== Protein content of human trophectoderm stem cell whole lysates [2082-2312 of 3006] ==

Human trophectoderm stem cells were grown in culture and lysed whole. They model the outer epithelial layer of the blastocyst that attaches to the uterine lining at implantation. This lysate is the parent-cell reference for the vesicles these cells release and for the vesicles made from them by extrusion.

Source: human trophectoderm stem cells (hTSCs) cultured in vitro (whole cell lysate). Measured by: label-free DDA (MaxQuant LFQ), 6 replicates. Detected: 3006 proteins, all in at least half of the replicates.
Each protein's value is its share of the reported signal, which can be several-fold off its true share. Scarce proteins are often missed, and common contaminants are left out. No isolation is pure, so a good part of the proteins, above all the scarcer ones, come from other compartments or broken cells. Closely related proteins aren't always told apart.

Rank,Gene name,Accession,Amount (ppm),Detected in
2082,DHX29,Q7Z478,26,6/6
2083,PPP3R1,P63098,26,6/6
2084,EXOC8,Q8IYI6,26,6/6
2085,MTR,Q99707,26,6/6
2086,PPP1R8,Q12972,26,5/6
2087,NUP160,Q12769,25,6/6
2088,CRELD1,Q96HD1,25,5/6
2089,ZC3H7B,Q9UGR2,25,6/6
2090,NELFE,P18615,25,6/6
2091,SERPINB8,P50452,25,5/6
2092,UTP14A,Q9BVJ6,25,6/6
2093,PLCG1,P19174,25,6/6
2094,PPCS,Q9HAB8,25,6/6
2095,CTDP1,Q9Y5B0,25,3/6
2096,SEC11A,P67812,25,6/6
2097,POLDIP2,Q9Y2S7,25,6/6
2098,SMARCA1,P28370,25,6/6
2099,PGP,A6NDG6,25,6/6
2100,MYO18A,Q92614,25,5/6
2101,EPS8,Q12929,25,6/6
2102,NUP50,Q9UKX7,25,4/6
2103,DHX16,O60231,25,6/6
2104,DNAJB12,Q9NXW2,25,4/6
2105,CDC42EP1,Q00587,25,6/6
2106,CWC15,Q9P013,25,6/6
2107,MEA1,Q16626,25,5/6
2108,POP1,Q99575,25,6/6
2109,MCMBP,Q9BTE3,25,6/6
2110,PNPLA6,Q8IY17,25,5/6
2111,MCU,Q8NE86,25,5/6
2112,MRPL22,Q9NWU5,25,6/6
2113,TNFRSF10B,O14763,25,5/6
2114,TUBGCP2,Q9BSJ2,25,6/6
2115,NRBP1,Q9UHY1,25,6/6
2116,GIT2,Q14161,25,6/6
2117,OGT,O15294,25,5/6
2118,MGST3,O14880,25,6/6
2119,GBP2,P32456,24,6/6
2120,DFFA,O00273,24,6/6
2121,MAP1S,Q66K74,24,6/6
2122,DIABLO,Q9NR28,24,3/6
2123,TRIP10,Q15642,24,6/6
2124,GNL2,Q13823,24,6/6
2125,DPP9,Q86TI2,24,5/6
2126,TRNT1,Q96Q11,24,6/6
2127,GALE,Q14376,24,6/6
2128,MARCHF5,Q9NX47,24,5/6
2129,VBP1,P61758,24,5/6
2130,FBLIM1,Q8WUP2,24,4/6
2131,PREB,Q9HCU5,24,6/6
2132,COPG2,Q9UBF2,24,6/6
2133,CBL,P22681,24,6/6
2134,EXOC2,Q96KP1,24,5/6
2135,EXOSC7,Q15024,24,6/6
2136,FAM162A,Q96A26,24,4/6
2137,IVD,P26440,24,5/6
2138,NDUFA4,O00483,24,3/6
2139,RACGAP1,Q9H0H5,24,6/6
2140,POGLUT1,Q8NBL1,24,6/6
2141,KGD4,P82909,24,5/6
2142,ABCG2,Q9UNQ0,24,5/6
2143,SH3KBP1,Q96B97,24,5/6
2144,NOL11,Q9H8H0,24,6/6
2145,IRF2BPL,Q9H1B7,24,6/6
2146,ERMP1,Q7Z2K6,24,6/6
2147,TMED5,Q9Y3A6,24,5/6
2148,ARHGEF7,Q14155,23,4/6
2149,ARHGEF10,O15013,23,6/6
2150,CASP3,P42574,23,4/6
2151,DCXR,Q7Z4W1,23,6/6
2152,RAB3A,P20336,23,5/6
2153,RAVER1,Q8IY67,23,6/6
2154,RAB11FIP5,A0A1B0GTL5,23,6/6
2155,TXNDC9,O14530,23,5/6
2156,IMPDH1,P20839,23,6/6
2157,PURB,Q96QR8,23,5/6
2158,AACS,Q86V21,23,6/6
2159,TECR,Q9NZ01,23,4/6
2160,NMT2,O60551,23,6/6
2161,BPNT1,O95861,23,5/6
2162,ATP6V1F,Q16864,23,5/6
2163,TBCE,Q15813,23,6/6
2164,AGTRAP,Q6RW13,23,5/6
2165,MINPP1,Q9UNW1,23,6/6
2166,TIAL1,Q01085,23,6/6
2167,EIF5,P55010,23,6/6
2168,RAB43,Q86YS6,23,3/6
2169,UCK2,Q9BZX2,23,5/6
2170,MAPK14,Q16539,23,6/6
2171,WDR46,O15213,23,5/6
2172,LSM4,Q9Y4Z0,23,5/6
2173,EPS15,P42566,23,6/6
2174,DLGAP4,Q9Y2H0,23,5/6
2175,HYI,Q5T013,23,5/6
2176,RSL24D1,Q9UHA3,23,5/6
2177,APOOL,Q6UXV4,23,6/6
2178,USP15,Q9Y4E8,23,5/6
2179,RNF40,O75150,23,5/6
2180,TTC1,Q99614,23,4/6
2181,WASHC4,Q2M389,23,6/6
2182,STRN4,Q9NRL3,22,6/6
2183,SF3A2,Q15428,22,4/6
2184,POLR2H,P52434,22,4/6
2185,CCDC93,Q567U6,22,6/6
2186,FAM177A1,Q8N128,22,4/6
2187,PSMB10,P40306,22,6/6
2188,RMDN1,Q96DB5,22,4/6
2189,RAD21,O60216,22,6/6
2190,UBA7,P41226,22,5/6
2191,SCRIB,Q14160,22,5/6
2192,NUP188,Q5SRE5,22,5/6
2193,AK2,P54819,22,5/6
2194,CIRBP,Q14011,22,5/6
2195,FAR1,Q8WVX9,22,6/6
2196,TOR1A,O14656,22,4/6
2197,MOV10,Q9HCE1,22,4/6
2198,PWP1,Q13610,22,5/6
2199,HDGFL2,Q7Z4V5,22,4/6
2200,TRIO,O75962,22,6/6
2201,RPE/RPEL1,Q96AT9,22,5/6
2202,DCTD,P32321,22,5/6
2203,WDR11,Q9BZH6,22,5/6
2204,CSK,P41240,22,6/6
2205,LRRC40,Q9H9A6,22,5/6
2206,PRRC2B,Q5JSZ5,22,4/6
2207,TSC2,P49815,22,6/6
2208,MAPKAPK2,P49137,22,6/6
2209,KIF2A,O00139,22,5/6
2210,LAMP1,P11279,22,5/6
2211,UBLCP1,Q8WVY7,22,6/6
2212,ABCF3,Q9NUQ8,22,6/6
2213,SUN1,O94901,22,6/6
2214,UBASH3B,Q8TF42,22,6/6
2215,HMMR,O75330,22,4/6
2216,TRIP13,Q15645,22,6/6
2217,PURA,Q00577,22,6/6
2218,DNAJC3,Q13217,21,4/6
2219,ACOT8,O14734,21,5/6
2220,STAT6,P42226,21,5/6
2221,PMPCA,Q10713,21,5/6
2222,GSTM2,P28161,21,6/6
2223,TOLLIP,Q9H0E2,21,4/6
2224,ADISSP,Q9GZN8,21,6/6
2225,ANO10,Q9NW15,21,6/6
2226,LZTFL1,Q9NQ48,21,5/6
2227,NFKB2,Q00653,21,5/6
2228,COX20,Q5RI15,21,4/6
2229,XPO5,Q9HAV4,21,5/6
2230,RHOT2,Q8IXI1,21,4/6
2231,MRPL49,Q13405,21,4/6
2232,WASF2,Q9Y6W5,21,4/6
2233,CDS2,O95674,21,6/6
2234,PTK7,Q13308,21,5/6
2235,GATAD2A,Q86YP4,21,6/6
2236,WDR43,Q15061,21,4/6
2237,DDAH2,O95865,21,6/6
2238,DDX50,Q9BQ39,21,6/6
2239,DCAF7,P61962,21,5/6
2240,CNPY4,Q8N129,21,6/6
2241,PAWR,Q96IZ0,21,5/6
2242,RRP1B,Q14684,21,6/6
2243,LARP7,Q4G0J3,21,6/6
2244,SPR,P35270,21,4/6
2245,PDCL3,Q9H2J4,21,6/6
2246,SPECC1L,Q69YQ0,21,5/6
2247,MRPS34,P82930,21,6/6
2248,ARFGEF1,Q9Y6D6,21,6/6
2249,YIPF6,Q96EC8,20,5/6
2250,NENF,Q9UMX5,20,5/6
2251,TRIM21,P19474,20,5/6
2252,MGAT2,Q10469,20,5/6
2253,M0R2C6,M0R2C6,20,5/6
2254,EXOSC10,Q01780,20,6/6
2255,CREB1,P16220,20,5/6
2256,MRPL38,Q96DV4,20,4/6
2257,PPA2,Q9H2U2,20,4/6
2258,COASY,Q13057,20,5/6
2259,PFN2,C9J0J7,20,6/6
2260,AP2S1,P53680,20,4/6
2261,STBD1,O95210,20,5/6
2262,PLBD2,Q8NHP8,20,6/6
2263,ATP13A3,Q9H7F0,20,5/6
2264,EIF2B5,Q13144,20,6/6
2265,RAB23,Q9ULC3,20,5/6
2266,MAGT1,Q9H0U3,20,4/6
2267,GCDH,Q92947,20,5/6
2268,DNTTIP2,Q5QJE6,20,5/6
2269,IK,Q13123,20,6/6
2270,POLR2C,P19387,20,6/6
2271,GET4,Q7L5D6,20,5/6
2272,DIP2B,Q9P265,20,5/6
2273,NT5DC1,Q5TFE4,20,4/6
2274,NOB1,Q9ULX3,20,6/6
2275,DDX3Y,O15523,19,5/6
2276,FHOD1,Q9Y613,19,6/6
2277,ATP6AP1,Q15904,19,6/6
2278,FHIP2A,Q5W0V3,19,6/6
2279,VTI1B,Q9UEU0,19,5/6
2280,CDK2,P24941,19,5/6
2281,ABHD12,Q8N2K0,19,5/6
2282,FTO,Q9C0B1,19,6/6
2283,BANF1,O75531,19,3/6
2284,JUN,P05412,19,5/6
2285,ASAP1,Q9ULH1,19,6/6
2286,RAB3GAP1,Q15042,19,5/6
2287,DLG1,Q12959,19,4/6
2288,RIPK2,O43353,19,5/6
2289,ATP6V0A1,Q93050,19,5/6
2290,NUP85,Q9BW27,19,5/6
2291,GATAD2B,Q8WXI9,19,5/6
2292,TMTC3,Q6ZXV5,19,5/6
2293,DAP3,P51398,19,4/6
2294,EIF4G3,O43432,19,6/6
2295,HSPE1-MOB4,S4R3N1,19,3/6
2296,FOXK1,P85037,19,6/6
2297,GNAI1,P63096,19,4/6
2298,MAGED1,Q9Y5V3,19,6/6
2299,AAGAB,Q6PD74,19,5/6
2300,FTH1,P02794,19,3/6
2301,PSMD10,O75832,19,5/6
2302,GNE,Q9Y223,19,5/6
2303,WASH3P/WASH2P/WASHC1,C4AMC7,19,6/6
2304,FNDC3A,Q9Y2H6,19,4/6
2305,TIMM23/TIMM23B,O14925,19,4/6
2306,DIMT1,Q9UNQ2,19,5/6
2307,RPRD1B,Q9NQG5,19,6/6
2308,MRPS9,P82933,19,6/6
2309,CDK11A/CDK11B,Q9UQ88,19,5/6
2310,SEC61B,P60468,19,4/6
2311,POLR2G,P62487,19,6/6
2312,RFC4,P35249,19,5/6